== Fish-oil versus control high-fat diet: gastrocnemius proteome of muscle-specific Taz knockout mice ==

Mice lacking the cardiolipin-remodelling enzyme tafazzin in skeletal muscle model Barth syndrome. These knockout mice were fed for 10 weeks a high-fat diet containing menhaden fish oil, rich in EPA and DHA, or a matched high-fat diet without it. Gastrocnemius muscle from the two diet groups was compared.

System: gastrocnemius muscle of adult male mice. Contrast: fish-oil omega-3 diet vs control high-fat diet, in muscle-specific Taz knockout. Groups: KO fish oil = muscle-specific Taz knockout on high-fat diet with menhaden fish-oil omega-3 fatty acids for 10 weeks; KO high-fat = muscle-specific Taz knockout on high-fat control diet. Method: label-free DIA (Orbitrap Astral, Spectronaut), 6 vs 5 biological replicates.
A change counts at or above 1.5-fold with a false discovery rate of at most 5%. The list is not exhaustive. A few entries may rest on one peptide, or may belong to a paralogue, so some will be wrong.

Of 4147 proteins compared, 10 were higher and none lower in “KO fish oil” than in “KO high-fat”.

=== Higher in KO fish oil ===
Peroxisomal acyl-coenzyme A oxidase 1 (Acox1) [Q9R0H0]: 2.7-fold, 6/6 agree; Acyl-CoA dehydrogenase family member 11 (Acad11) [Q80XL6]: 2.2-fold, 6/6 agree; Peroxisomal coenzyme A diphosphatase NUDT7 (Nudt7) [Q99P30]: 1.8-fold, 6/6 agree; Dihydroxyacetone phosphate acyltransferase (Gnpat) [P98192]: 1.7-fold, 6/6 agree; Phytanoyl-CoA dioxygenase, peroxisomal (Phyh) [O35386]: 1.6-fold, 6/6 agree; Peroxisomal acyl-coenzyme A oxidase 3 (Acox3) [Q9EPL9]: 1.6-fold, 6/6 agree; Peroxisomal bifunctional enzyme (Ehhadh) [Q9DBM2]: 1.6-fold, 6/6 agree; Mitochondrial chaperone BCS1 (Bcs1l) [Q9CZP5]: 1.6-fold, 6/6 agree; Peroxisomal membrane protein 2 (Pxmp2) [P42925]: 1.5-fold, 6/6 agree; Sterol carrier protein 2 (Scp2) [P32020]: 1.5-fold, 6/6 agree.

Most of the increased proteins belong to peroxisomes, including the beta-oxidation enzymes Acox1, Acox3 and Ehhadh, Phyh, Nudt7, Pxmp2 and the plasmalogen-synthesis enzyme Gnpat, a typical PPAR-alpha response to omega-3 fatty acids. The complex III assembly chaperone Bcs1l also rises, by 1.6-fold.